**Clostridioides difficile purH, Bifunctional purine biosynthesis protein PurH**

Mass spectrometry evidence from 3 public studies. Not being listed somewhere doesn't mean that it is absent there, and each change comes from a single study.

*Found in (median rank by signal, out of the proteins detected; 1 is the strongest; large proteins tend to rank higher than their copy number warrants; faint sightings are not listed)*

cultured cells (Clostridioides difficile with Agathobacter rectalis)	rank 110 of 1700 (1 study)
cultured cells	rank 840 of 1600 (3 studies, 89 to 990)

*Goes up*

co-culture with Agathobacter rectalis vs mono-culture — Clostridioides difficile 630 grown anaerobically in mGAM medium — 14x (n=4)